# atpC – V-type ATP synthase subunit C in Clostridioides difficile

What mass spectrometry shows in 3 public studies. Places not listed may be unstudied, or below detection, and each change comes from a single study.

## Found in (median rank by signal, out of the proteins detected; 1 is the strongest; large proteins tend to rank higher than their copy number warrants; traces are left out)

  spores; rank 400 of 1100 (1 study)
  cultured cells; rank 1000 of 1900 (1 study)

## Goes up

  co-culture with Bifidobacterium longum (separated by transwell membrane, 10 h) vs monoculture — Clostridioides difficile ATCC 9689 cells grown in RCM medium in a transwell bottom chamber — 1.6x (n=4)

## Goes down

  co-culture with Agathobacter rectalis vs mono-culture — Clostridioides difficile 630 grown anaerobically in mGAM medium — 3.3x (n=4)